## Canis lupus F10 (Coagulation factor X) [O77669]

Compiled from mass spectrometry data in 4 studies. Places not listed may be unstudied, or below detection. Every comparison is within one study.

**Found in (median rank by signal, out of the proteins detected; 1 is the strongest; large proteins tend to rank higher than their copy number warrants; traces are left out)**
bone: no. 48 of 110 (1 study)
blood plasma: no. 98 of 220 (1 study)
cerebrospinal fluid: no. 270 of 1000 (1 study)

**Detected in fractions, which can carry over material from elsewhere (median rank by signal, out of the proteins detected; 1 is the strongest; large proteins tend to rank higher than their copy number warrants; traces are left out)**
blood serum, depleted of abundant proteins: no. 50 of 370 (1 study)
cerebrospinal fluid, depleted of abundant proteins: no. 250 of 1100 (1 study)

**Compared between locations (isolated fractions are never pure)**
SEC fraction 3 (EV-enriched) vs intact CSF, in pooled cerebrospinal fluid from dogs: 3.7× lower (n=3)